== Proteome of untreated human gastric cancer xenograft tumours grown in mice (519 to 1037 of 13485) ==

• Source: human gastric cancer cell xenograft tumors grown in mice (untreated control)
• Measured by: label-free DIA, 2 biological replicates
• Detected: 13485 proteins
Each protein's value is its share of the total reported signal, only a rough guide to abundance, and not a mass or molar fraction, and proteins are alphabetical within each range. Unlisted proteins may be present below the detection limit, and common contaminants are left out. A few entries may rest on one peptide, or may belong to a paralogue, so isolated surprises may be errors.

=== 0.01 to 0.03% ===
AARS1 (Alanine--tRNA ligase, cytoplasmic); ABCF3 (ATP-binding cassette sub-family F member 3); ABHD14B (Putative protein-lysine deacylase ABHD14B); Acaa2 (3-ketoacyl-CoA thiolase, mitochondrial) from Mus musculus; ACADVL (Very long-chain specific acyl-CoA dehydrogenase, mitochondrial); ACAT2 (Acetyl-CoA acetyltransferase, cytosolic); ACIN1 (Apoptotic chromatin condensation inducer in the nucleus); ACO1 (Cytoplasmic aconitate hydratase); ACP1 (Low molecular weight phosphotyrosine protein phosphatase); Actn2 (Alpha-actinin-2) from Mus musculus; ACTR1B (Beta-centractin); Actr3 (Actin-related protein 3) from Mus musculus; ADH5 (Alcohol dehydrogenase class-3); ADK (Adenosine kinase); Afg2a (ATPase family gene 2 protein homolog A) from Mus musculus; AFG2A (ATPase family gene 2 protein homolog A); AHSA1 (Activator of 90 kDa heat shock protein ATPase homolog 1); AK1 (Adenylate kinase isoenzyme 1); Akr1a1 (Aldo-keto reductase family 1 member A1) from Mus musculus; AKR1B1 (Aldo-keto reductase family 1 member B1); AKR1B10 (Aldo-keto reductase family 1 member B10); ALDH18A1 (Delta-1-pyrroline-5-carboxylate synthase); Aldoa (Fructose-bisphosphate aldolase A) from Mus musculus; ALDOC (Fructose-bisphosphate aldolase C); ANKRD17 (Ankyrin repeat domain-containing protein 17); Anp32b (Acidic leucine-rich nuclear phosphoprotein 32 family member B) from Mus musculus; ANP32E (Acidic leucine-rich nuclear phosphoprotein 32 family member E); ANXA11 (Annexin A11).
Anxa2 (Annexin A2) from Mus musculus; ANXA4 (Annexin A4); Anxa6 (Annexin A6) from Mus musculus; AP1B1 (AP-1 complex subunit beta-1); AP3B1 (AP-3 complex subunit beta-1); Apoe (Apolipoprotein E) from Mus musculus; ARHGAP1 (Rho GTPase-activating protein 1); Arhgdib (Rho GDP-dissociation inhibitor 2) from Mus musculus; ARL6IP5 (PRA1 family protein 3); ARPC1A (Actin-related protein 2/3 complex subunit 1A); ARPC1B (Actin-related protein 2/3 complex subunit 1B); Arpc5l (Actin-related protein 2/3 complex subunit 5-like protein) from Mus musculus; ASAP1 (Arf-GAP with SH3 domain, ANK repeat and PH domain-containing protein 1); ASNS (Asparagine synthetase [glutamine-hydrolyzing]); ASPH (Aspartyl/asparaginyl beta-hydroxylase); ATIC (Bifunctional purine biosynthesis protein ATIC); ATL3 (Atlastin-3); ATP1A1 (Sodium/potassium-transporting ATPase subunit alpha-1); ATP2A2 (Sarcoplasmic/endoplasmic reticulum calcium ATPase 2); Atp5f1b (ATP synthase F(1) complex catalytic subunit beta, mitochondrial) from Mus musculus; ATP5F1C (ATP synthase F(1) complex subunit gamma, mitochondrial); ATP5IF1 (ATPase inhibitor, mitochondrial); ATP5MF (ATP synthase F(0) complex subunit f, mitochondrial); ATP5MG (ATP synthase F(0) complex subunit g, mitochondrial); ATP5PB (ATP synthase peripheral stalk subunit b, mitochondrial); ATP6AP1 (V-type proton ATPase subunit S1); Atp6v1b2 (V-type proton ATPase subunit B, brain isoform) from Mus musculus; AURKA (Aurora kinase A).
B2m (Beta-2-microglobulin) from Mus musculus; BASP1 (Brain acid soluble protein 1); Baz2a (Bromodomain adjacent to zinc finger domain protein 2A) from Mus musculus; BCAP31 (B-cell receptor-associated protein 31); BICD2 (Protein bicaudal D homolog 2); Bin3 (Bridging integrator 3) from Mus musculus; BIRC6 (Dual E2 ubiquitin-conjugating enzyme/E3 ubiquitin-protein ligase BIRC6); BLTP2 (Bridge-like lipid transfer protein family member 2); BLVRA (Biliverdin reductase A); Bola1 (BolA-like protein 1) from Mus musculus; BTF3 (Transcription factor BTF3); BZW2 (eIF5-mimic protein 1); C3 (Complement C3) from Mus musculus; CAB39 (Calcium-binding protein 39); CAMK2G (Calcium/calmodulin-dependent protein kinase type II subunit gamma); Camkk1 (Calcium/calmodulin-dependent protein kinase kinase 1) from Mus musculus; CAND1 (Cullin-associated NEDD8-dissociated protein 1); Canx (Calnexin) from Mus musculus; CAPN1 (Calpain-1 catalytic subunit); CAPRIN1 (Caprin-1); CAPZA1 (F-actin-capping protein subunit alpha-1); Casq1 (Calsequestrin-1) from Mus musculus; CAST (Calpastatin); CAVIN3 (Caveolae-associated protein 3); CCDC22 (Coiled-coil domain-containing protein 22); CCT3 (T-complex protein 1 subunit gamma); CCT5 (T-complex protein 1 subunit epsilon); CD47 (Leukocyte surface antigen CD47).
CDA (Cytidine deaminase); CDC37 (Hsp90 co-chaperone Cdc37); CDC5L (Cell division cycle 5-like protein); CDK1 (Cyclin-dependent kinase 1); CDV3 (Protein CDV3 homolog); Cep250 (Centrosome-associated protein CEP250) from Mus musculus; Cfh (Complement factor H) from Mus musculus; CHORDC1 (Cysteine and histidine-rich domain-containing protein 1); CIRBP (Cold-inducible RNA-binding protein); CKAP4 (Cytoskeleton-associated protein 4); Ckb (Creatine kinase B-type) from Mus musculus; CLIC4 (Chloride intracellular channel protein 4); Clta (Clathrin light chain A) from Mus musculus; Clu (Clusterin) from Mus musculus; CMPK1 (UMP-CMP kinase); CNBP (CCHC-type zinc finger nucleic acid binding protein); CNOT1 (CCR4-NOT transcription complex subunit 1); CNTNAP4 (Contactin-associated protein-like 4); Cobll1 (Cordon-bleu protein-like 1) from Mus musculus; Col6a1 (Collagen alpha-1(VI) chain) from Mus musculus; COPA (Coatomer subunit alpha); COPB1 (Coatomer subunit beta); COPB2 (Coatomer subunit beta'); COPG1 (Coatomer subunit gamma-1); COPS5 (COP9 signalosome complex subunit 5); Coro1a (Coronin-1A) from Mus musculus; Coro1b (Coronin-1B) from Mus musculus; CORO7 (Coronin-7).
COX4I1 (Cytochrome c oxidase subunit 4 isoform 1, mitochondrial); COX5B (Cytochrome c oxidase subunit 5B, mitochondrial); CPD (Carboxypeptidase D); CPSF1 (Cleavage and polyadenylation specificity factor subunit 1); Crip1 (Cysteine-rich protein 1) from Mus musculus; CROCC (Rootletin); CTPS1 (CTP synthase 1); CTSB (Cathepsin B); CTSD (Cathepsin D); Ctss (Cathepsin S) from Mus musculus; CUL2 (Cullin-2); CUL4B (Cullin-4B); CYB5R3 (NADH-cytochrome b5 reductase 3); CYP7A1 (Cytochrome P450 7A1); CZIB (CXXC motif containing zinc binding protein); DBI (Acyl-CoA-binding protein); DBN1 (Drebrin); DCTN1 (Dynactin subunit 1); DCTN2 (Dynactin subunit 2); DDX17 (Probable ATP-dependent RNA helicase DDX17); DDX21 (Nucleolar RNA helicase 2); DDX27 (Probable ATP-dependent RNA helicase DDX27); DDX3X (ATP-dependent RNA helicase DDX3X); DDX54 (ATP-dependent RNA helicase DDX54); DECR1 (2,4-dienoyl-CoA reductase [(3E)-enoyl-CoA-producing], mitochondrial); DEK (Protein DEK); DLD (Dihydrolipoyl dehydrogenase, mitochondrial); DLST (Dihydrolipoyllysine-residue succinyltransferase component of 2-oxoglutarate dehydrogenase complex, mitochondrial).
DNAJC19 (Mitochondrial import inner membrane translocase subunit TIM14); DNAJC9 (DnaJ homolog subfamily C member 9); DNM1 (Dynamin-1); Dnm1l (Dynamin-1-like protein) from Mus musculus; DNM2 (Dynamin-2); DPM1 (Dolichol-phosphate mannosyltransferase subunit 1); DPYSL2 (Dihydropyrimidinase-related protein 2); Dstn (Destrin) from Mus musculus; DTYMK (Thymidylate kinase); DYNC1I2 (Cytoplasmic dynein 1 intermediate chain 2); DYNLRB1 (Dynein light chain roadblock-type 1); ECHS1 (Enoyl-CoA hydratase, mitochondrial); Eef2 (Elongation factor 2) from Mus musculus; EFHD2 (EF-hand domain-containing protein D2); EFTUD2 (116 kDa U5 small nuclear ribonucleoprotein component); EGFR (Epidermal growth factor receptor); EHBP1 (EH domain-binding protein 1); EHD1 (EH domain-containing protein 1); EIF1 (Eukaryotic translation initiation factor 1); Eif2s3x (Eukaryotic translation initiation factor 2 subunit 3, X-linked) from Mus musculus; EIF3A (Eukaryotic translation initiation factor 3 subunit A); Eif3c (Eukaryotic translation initiation factor 3 subunit C) from Mus musculus; EIF3D (Eukaryotic translation initiation factor 3 subunit D); Eif3f (Eukaryotic translation initiation factor 3 subunit F) from Mus musculus; EIF3H (Eukaryotic translation initiation factor 3 subunit H); EIF3I (Eukaryotic translation initiation factor 3 subunit I); EIF3L (Eukaryotic translation initiation factor 3 subunit L); EIF3M (Eukaryotic translation initiation factor 3 subunit M).
EIF4A3 (Eukaryotic initiation factor 4A-III); EIF4B (Eukaryotic translation initiation factor 4B); EIF4G1 (Eukaryotic translation initiation factor 4 gamma 1); Eif4g2 (Eukaryotic translation initiation factor 4 gamma 2) from Mus musculus; EIF5 (Eukaryotic translation initiation factor 5); ELAVL1 (ELAV-like protein 1); ENO2 (Gamma-enolase); ENO3 (Beta-enolase); EPB41L2 (Band 4.1-like protein 2); EPB41L3 (Band 4.1-like protein 3); ERGIC2 (Endoplasmic reticulum-Golgi intermediate compartment protein 2); ERLIN1 (Erlin-1); ERO1A (ERO1-like protein alpha); ERP29 (Endoplasmic reticulum resident protein 29); Erp44 (Endoplasmic reticulum resident protein 44) from Mus musculus; ETFA (Electron transfer flavoprotein subunit alpha, mitochondrial); EWSR1 (RNA-binding protein EWS); FADD (FAS-associated death domain protein); FARSB (Phenylalanine--tRNA ligase beta subunit); FASN (Fatty acid synthase); FECH (Ferrochelatase, mitochondrial); Fh (Fumarate hydratase, mitochondrial) from Mus musculus; Fis1 (Mitochondrial fission 1 protein) from Mus musculus; FKBP3 (Peptidyl-prolyl cis-trans isomerase FKBP3); FKBP4 (Peptidyl-prolyl cis-trans isomerase FKBP4); FKBP7 (Peptidyl-prolyl cis-trans isomerase FKBP7); FLNB (Filamin-B); Fn1 (Fibronectin) from Mus musculus.
FUBP1 (Far upstream element-binding protein 1); FUBP3 (Far upstream element-binding protein 3); G6PD (Glucose-6-phosphate 1-dehydrogenase); GARS1 (Glycine--tRNA ligase); Gc (Vitamin D-binding protein) from Mus musculus; GCN1 (Stalled ribosome sensor GCN1); GET3 (ATPase GET3); GGCT (Gamma-glutamylcyclotransferase); GLG1 (Golgi apparatus protein 1); GLO1 (Lactoylglutathione lyase); GLRX3 (Glutaredoxin-3); GLS (Glutaminase kidney isoform, mitochondrial); GLS2 (Glutaminase liver isoform, mitochondrial); GNPDA1 (Glucosamine-6-phosphate deaminase 1); GOLGB1 (Golgin subfamily B member 1); GOT1 (Aspartate aminotransferase, cytoplasmic); GPI (Glucose-6-phosphate isomerase); Gpx1 (Glutathione peroxidase 1) from Mus musculus; GSPT1 (Eukaryotic peptide chain release factor GTP-binding subunit ERF3A); Gstm2 (Glutathione S-transferase Mu 2) from Mus musculus; GTF3C3 (General transcription factor 3C polypeptide 3); GTPBP3 (5-taurinomethyluridine-[tRNA] synthase subunit GTPB3, mitochondrial); H1-0 (Histone H1.0); H1-2 (Histone H1.2); H2-D1 (H-2 class I histocompatibility antigen, D-D alpha chain) from Mus musculus; HADHA (Trifunctional enzyme subunit alpha, mitochondrial); HADHB (Trifunctional enzyme subunit beta, mitochondrial); HAUS7 (HAUS augmin-like complex subunit 7).
HBB (Hemoglobin subunit beta); HDAC6 (Protein deacetylase HDAC6); HDGF (Hepatoma-derived growth factor); HDLBP (Vigilin); HEXA (Beta-hexosaminidase subunit alpha); HIBADH (3-hydroxyisobutyrate dehydrogenase, mitochondrial); HLA-B (HLA class I histocompatibility antigen, B alpha chain); HM13 (Signal peptide peptidase); HMGB3 (High mobility group protein B3); HNRNPA0 (Heterogeneous nuclear ribonucleoprotein A0); HNRNPF (Heterogeneous nuclear ribonucleoprotein F); HNRNPUL2 (Heterogeneous nuclear ribonucleoprotein U-like protein 2); HP1BP3 (Heterochromatin protein 1-binding protein 3); HSD17B10 (3-hydroxyacyl-CoA dehydrogenase type-2); HSD17B12 (Very-long-chain 3-oxoacyl-CoA reductase); HSPH1 (Heat shock protein 105 kDa); HYOU1 (Hypoxia up-regulated protein 1); IARS1 (Isoleucine--tRNA ligase, cytoplasmic); Idh1 (Isocitrate dehydrogenase [NADP] cytoplasmic) from Mus musculus; Igfbp3 (Insulin-like growth factor-binding protein 3) from Mus musculus; Igfbp7 (Insulin-like growth factor-binding protein 7) from Mus musculus; Ighg/Ighg2a (Ig gamma-2A chain C region, A allele) from Mus musculus; IKBIP (Inhibitor of nuclear factor kappa-B kinase-interacting protein); IPO11 (Importin-11); IPO5 (Importin-5); Isg15 (Ubiquitin-like protein ISG15) from Mus musculus; ITGB1 (Integrin beta-1); ITPA (Inosine triphosphate pyrophosphatase).
IVL (Involucrin); JPT1 (Jupiter microtubule associated homolog 1); KARS1 (Lysine--tRNA ligase); KIF5B (Kinesin-1 heavy chain); KLHL42 (Kelch-like protein 42); KPNA2 (Importin subunit alpha-1); KTN1 (Kinectin); Lamb1 (Laminin subunit beta-1) from Mus musculus; LAMP2 (Lysosome-associated membrane glycoprotein 2); LAP3 (Cytosol aminopeptidase); LETM1 (Mitochondrial proton/calcium exchanger protein); LMAN1 (Protein ERGIC-53); Lman2 (Vesicular integral-membrane protein VIP36) from Mus musculus; LMAN2 (Vesicular integral-membrane protein VIP36); LMNB1 (Lamin-B1); LRRC57 (Leucine-rich repeat-containing protein 57); LRRFIP1 (Leucine-rich repeat flightless-interacting protein 1); LTA4H (Leukotriene A-4 hydrolase); Ltf (Lactotransferrin) from Mus musculus; Lum (Lumican) from Mus musculus; Lxn (Latexin) from Mus musculus; LYAR (Cell growth-regulating nucleolar protein); Lyn (Tyrosine-protein kinase Lyn) from Mus musculus; LYPLA1 (Acyl-protein thioesterase 1); MAN1A1 (Mannosyl-oligosaccharide 1,2-alpha-mannosidase IA); MAP1B (Microtubule-associated protein 1B); MAP1S (Microtubule-associated protein 1S); MAT2A (S-adenosylmethionine synthase isoform type-2).
MCM7 (DNA replication licensing factor MCM7); MET (Hepatocyte growth factor receptor); METTL13 (eEF1A lysine and N-terminal methyltransferase); Mief1 (Mitochondrial dynamics protein MID51) from Mus musculus; MON2 (Protein MON2 homolog); MROH1 (Maestro heat-like repeat-containing protein family member 1); MRPL12 (Large ribosomal subunit protein bL12m); MRPL38 (Large ribosomal subunit protein mL38); MSH2 (DNA mismatch repair protein Msh2); MT2A (Metallothionein-2); Mup2 (Major urinary protein 2) from Mus musculus; MYDGF (Myeloid-derived growth factor); Myh1 (Myosin-1) from Mus musculus; MYH10 (Myosin-10); Myh9 (Myosin-9) from Mus musculus; MYO18A (Unconventional myosin-XVIIIa); MYOF (Myoferlin); MZT2A (Mitotic-spindle organizing protein 2A); NANS (N-acetylneuraminate-9-phosphate synthase); NAP1L4 (Nucleosome assembly protein 1-like 4); NARS1 (Asparagine--tRNA ligase, cytoplasmic); NAXE (NAD(P)H-hydrate epimerase); NCBP3 (Nuclear cap-binding protein subunit 3); NCK1 (SH2/SH3 adapter protein NCK1); NCKAP1 (Nck-associated protein 1); NDUFB6 (NADH dehydrogenase [ubiquinone] 1 beta subcomplex subunit 6); NDUFS3 (NADH dehydrogenase [ubiquinone] iron-sulfur protein 3, mitochondrial); NELFA (Negative elongation factor A).
NIBAN2 (Protein Niban 2); Nid1 (Nidogen-1) from Mus musculus; NMT1 (Glycylpeptide N-tetradecanoyltransferase 1); Npc2 (NPC intracellular cholesterol transporter 2) from Mus musculus; NPEPPS (Puromycin-sensitive aminopeptidase); NPM3 (Nucleoplasmin-3); NT5E (5'-nucleotidase); NUBP2 (Cytosolic Fe-S cluster assembly factor NUBP2); NUCKS1 (Nuclear ubiquitous casein and cyclin-dependent kinase substrate 1); Oat (Ornithine aminotransferase, mitochondrial) from Mus musculus; OCIAD1 (OCIA domain-containing protein 1); Ola1 (Obg-like ATPase 1) from Mus musculus; Otub1 (Ubiquitin thioesterase OTUB1) from Mus musculus; P4HA1 (Prolyl 4-hydroxylase subunit alpha-1); PABPC1/PABPC3 (Polyadenylate-binding protein 1); Paics (Bifunctional phosphoribosylaminoimidazole carboxylase/phosphoribosylaminoimidazole succinocarboxamide synthetase) from Mus musculus; PALM2AKAP2 (PALM2-AKAP2 fusion protein); PALS2 (Protein PALS2); PARP1 (Poly [ADP-ribose] polymerase 1); PARP4 (Protein mono-ADP-ribosyltransferase PARP4); PCMT1 (Protein-L-isoaspartate(D-aspartate) O-methyltransferase); PCNT (Pericentrin); PCYOX1 (Prenylcysteine oxidase 1); PDE12 (2',5'-phosphodiesterase 12); PDHA1 (Pyruvate dehydrogenase E1 component subunit alpha, somatic form, mitochondrial); PDIA4 (Protein disulfide-isomerase A4); PDLIM1 (PDZ and LIM domain protein 1); PDLIM7 (PDZ and LIM domain protein 7).
Pea15 (Astrocytic phosphoprotein PEA-15) from Mus musculus; PFKP (ATP-dependent 6-phosphofructokinase, platelet type); PGAM5 (Serine/threonine-protein phosphatase PGAM5, mitochondrial); PGM1 (Phosphoglucomutase-1); PGRMC1 (Membrane-associated progesterone receptor component 1); PHYKPL (5-phosphohydroxy-L-lysine phospho-lyase); PLEKHO2 (Pleckstrin homology domain-containing family O member 2); Plg (Plasminogen) from Mus musculus; PLOD3 (Multifunctional procollagen lysine hydroxylase and glycosyltransferase LH3); PLRG1 (Pleiotropic regulator 1); POR (NADPH--cytochrome P450 reductase); Ppa1 (Inorganic pyrophosphatase) from Mus musculus; Ppia (Peptidyl-prolyl cis-trans isomerase A) from Mus musculus; Ppp1ca (Serine/threonine-protein phosphatase PP1-alpha catalytic subunit) from Mus musculus; Prdx4 (Peroxiredoxin-4) from Mus musculus; PRKAR1A (cAMP-dependent protein kinase type I-alpha regulatory subunit); PRKCA (Protein kinase C alpha type); PRKCD (Protein kinase C delta type); PRPS2 (Ribose-phosphate pyrophosphokinase 2); PRPSAP2 (Phosphoribosyl pyrophosphate synthase-associated protein 2); PSAP (Prosaposin); PSMA2 (Proteasome subunit alpha type-2); PSMB3 (Proteasome subunit beta type-3); PSMB4 (Proteasome subunit beta type-4); PSMB9 (Proteasome subunit beta type-9); PSMC2 (26S proteasome regulatory subunit 7); PSMC3 (26S proteasome regulatory subunit 6A); PSMC4 (26S proteasome regulatory subunit 6B).
PSMD1 (26S proteasome non-ATPase regulatory subunit 1); PSMD11 (26S proteasome non-ATPase regulatory subunit 11); PSMD12 (26S proteasome non-ATPase regulatory subunit 12); PSMD13 (26S proteasome non-ATPase regulatory subunit 13); PSMD3 (26S proteasome non-ATPase regulatory subunit 3); Psmd3 (26S proteasome non-ATPase regulatory subunit 3) from Mus musculus; PSMD4 (26S proteasome non-ATPase regulatory subunit 4); PSMD6 (26S proteasome non-ATPase regulatory subunit 6); PSMD8 (26S proteasome non-ATPase regulatory subunit 8); PSMG3 (Proteasome assembly chaperone 3); PTK2 (Focal adhesion kinase 1); PTPN14 (Tyrosine-protein phosphatase non-receptor type 14); PTPN9 (Tyrosine-protein phosphatase non-receptor type 9); PURB (Transcriptional regulator protein Pur-beta); QDPR (Dihydropteridine reductase); RAB2B (Ras-related protein Rab-2B); RAB8A (Ras-related protein Rab-8A); Rala (Ras-related protein Ral-A) from Mus musculus; RARS1 (Arginine--tRNA ligase, cytoplasmic); RBBP4 (Histone-binding protein RBBP4); RBM19 (Probable RNA-binding protein 19); RBM28 (RNA-binding protein 28); RBM4 (RNA-binding protein 4); RBMS2 (RNA-binding motif, single-stranded-interacting protein 2); Rbmx (RNA-binding motif protein, X chromosome) from Mus musculus; RCC2 (Protein RCC2); RDH11 (Retinol dehydrogenase 11); REEP4 (Receptor expression-enhancing protein 4).
RNMT (mRNA cap guanine-N(7) methyltransferase); ROCK1 (Rho-associated protein kinase 1); Rpl18 (Large ribosomal subunit protein eL18) from Mus musculus; Rpl27a (Large ribosomal subunit protein uL15) from Mus musculus; Rplp2 (Large ribosomal subunit protein P2) from Mus musculus; RPN2 (Dolichyl-diphosphooligosaccharide--protein glycosyltransferase subunit 2); RPTOR (Regulatory-associated protein of mTOR); RRBP1 (Ribosome-binding protein 1); RUVBL2 (RuvB-like 2); SAMD9 (Sterile alpha motif domain-containing protein 9); SARS1 (Serine--tRNA ligase, cytoplasmic); SBDS (Ribosome maturation protein SBDS); SCP2 (Sterol carrier protein 2); SDCCAG8 (Serologically defined colon cancer antigen 8); SEC16A (Protein transport protein Sec16A); Sec22b (Vesicle-trafficking protein SEC22b) from Mus musculus; SEC23A (Protein transport protein Sec23A); Sec23a (Protein transport protein Sec23A) from Mus musculus; SEMA3A (Semaphorin-3A); Septin11 (Septin-11) from Mus musculus; SEPTIN2 (Septin-2); SEPTIN9 (Septin-9); SERPINB6 (Serpin B6); SERPINH1 (Serpin H1); SETX (Probable helicase senataxin); Sf3b3 (Splicing factor 3B subunit 3) from Mus musculus; SFXN3 (Sideroflexin-3); SH3BGRL (Adapter SH3BGRL).
SH3GL1 (Endophilin-A2); SHMT2 (Serine hydroxymethyltransferase, mitochondrial); Sipa1 (Signal-induced proliferation-associated protein 1) from Mus musculus; SIPA1L1 (Signal-induced proliferation-associated 1-like protein 1); SLC25A13 (Electrogenic aspartate/glutamate antiporter SLC25A13, mitochondrial); SLC25A16 (Solute carrier family 25 member 16); SLC2A1 (Solute carrier family 2, facilitated glucose transporter member 1); SLK (STE20-like serine/threonine-protein kinase); SMC2 (Structural maintenance of chromosomes protein 2); SMG6 (Telomerase-binding protein EST1A); SND1 (Staphylococcal nuclease domain-containing protein 1); SNRNP70 (U1 small nuclear ribonucleoprotein 70 kDa); Snrpa (U1 small nuclear ribonucleoprotein A) from Mus musculus; SNRPA1 (U2 small nuclear ribonucleoprotein A'); SNX12 (Sorting nexin-12); SNX3 (Sorting nexin-3); SNX9 (Sorting nexin-9); Sod1 (Superoxide dismutase [Cu-Zn]) from Mus musculus; SP100 (Nuclear autoantigen Sp-100); SPCS2 (Signal peptidase complex subunit 2); SPTAN1 (Spectrin alpha chain, non-erythrocytic 1); SPTBN1 (Spectrin beta chain, non-erythrocytic 1); SQOR (Sulfide:quinone oxidoreductase, mitochondrial); SRM (Spermidine synthase); SRP68 (Signal recognition particle subunit SRP68); SRSF11 (Serine/arginine-rich splicing factor 11); SRSF9 (Serine/arginine-rich splicing factor 9); SSB (Lupus La protein).
SSBP1 (Single-stranded DNA-binding protein, mitochondrial); SSR4 (Translocon-associated protein subunit delta); SSRP1 (FACT complex subunit SSRP1); ST13 (Hsc70-interacting protein); STAT1 (Signal transducer and activator of transcription 1-alpha/beta); STRN3 (Striatin-3); Stt3a (Dolichyl-diphosphooligosaccharide--protein glycosyltransferase subunit STT3A) from Mus musculus; SUGP2 (SURP and G-patch domain-containing protein 2); SUGT1 (Protein SGT1 homolog); SYNGR2 (Synaptogyrin-2); SYPL1 (Synaptophysin-like protein 1); Taldo1 (Transaldolase) from Mus musculus; TALDO1 (Transaldolase); Tardbp (TAR DNA-binding protein 43) from Mus musculus; TARS1 (Threonine--tRNA ligase 1, cytoplasmic); TBCA (Tubulin-specific chaperone A); TCEA1 (Transcription elongation factor A protein 1); TCOF1 (Treacle protein); TECPR1 (Tectonin beta-propeller repeat-containing protein 1); TES (Testin); TFAM (Transcription factor A, mitochondrial); TFG (Protein TFG); TGFBI (Transforming growth factor-beta-induced protein ig-h3); TGM2 (Protein-glutamine gamma-glutamyltransferase 2); TGOLN2 (Trans-Golgi network integral membrane protein 2); TIMM13 (Mitochondrial import inner membrane translocase subunit Tim13); TMEM109 (Voltage-gated monoatomic cation channel TMEM109); TMEM33 (Transmembrane protein 33).
TMEM43 (Transmembrane protein 43); TMEM97 (Sigma intracellular receptor 2); TMX1 (Thioredoxin-related transmembrane protein 1); Tnc (Tenascin) from Mus musculus; Tnni2 (Troponin I, fast skeletal muscle) from Mus musculus; TNPO1 (Transportin-1); TNS3 (Tensin-3); TP53I3 (Quinone oxidoreductase PIG3); TPD52 (Tumor protein D52); TPM1 (Tropomyosin alpha-1 chain); Tpm2 (Tropomyosin beta chain) from Mus musculus; TRIM28 (Transcription intermediary factor 1-beta); TSN (Translin); TTC1 (Tetratricopeptide repeat protein 1); Ttn (Titin) from Mus musculus; Txn (Thioredoxin) from Mus musculus; TXNDC12 (Thioredoxin domain-containing protein 12); TXNDC5 (Thioredoxin domain-containing protein 5); U2AF1 (Splicing factor U2AF 35 kDa subunit); UAP1 (UDP-N-acetylhexosamine pyrophosphorylase); UBA2 (SUMO-activating enzyme subunit 2); UBA6 (Ubiquitin-like modifier-activating enzyme 6); UBP1 (Upstream-binding protein 1); Ubxn2b (UBX domain-containing protein 2B) from Mus musculus; UGDH (UDP-glucose 6-dehydrogenase); UGP2 (UTP--glucose-1-phosphate uridylyltransferase); UQCR10 (Cytochrome b-c1 complex subunit 9); UQCRC1 (Cytochrome b-c1 complex subunit 1, mitochondrial).
UQCRC2 (Cytochrome b-c1 complex subunit 2, mitochondrial); USP5 (Ubiquitin carboxyl-terminal hydrolase 5); USP7 (Ubiquitin carboxyl-terminal hydrolase 7); VAPB (Vesicle-associated membrane protein-associated protein B/C); Vav3 (Guanine nucleotide exchange factor VAV3) from Mus musculus; Vbp1 (Prefoldin subunit 3) from Mus musculus; VPS35 (Vacuolar protein sorting-associated protein 35); WASHC5 (WASH complex subunit 5); WBP11 (WW domain-binding protein 11); Wdr1 (WD repeat-containing protein 1) from Mus musculus; WDR36 (WD repeat-containing protein 36); XAB2 (Pre-mRNA-splicing factor SYF1); XPNPEP1 (Xaa-Pro aminopeptidase 1); YWHAH (14-3-3 protein eta); ZNF324 (Zinc finger protein 324A).